## Xenopus tropicalis eef2.2 – Eukaryotic Translation Elongation factor 2, gene 2

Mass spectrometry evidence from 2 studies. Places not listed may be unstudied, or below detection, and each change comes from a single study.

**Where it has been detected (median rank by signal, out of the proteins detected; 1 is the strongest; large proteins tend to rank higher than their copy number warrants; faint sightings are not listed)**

- back skin [no. 1200 of 2100 (1 study)]
- toe tip [no. 1300 of 2300 (1 study)]

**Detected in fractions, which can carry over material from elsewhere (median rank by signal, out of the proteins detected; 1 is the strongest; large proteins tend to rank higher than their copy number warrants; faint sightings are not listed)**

- skin, stratum corneum [no. 69 of 1200 (1 study)]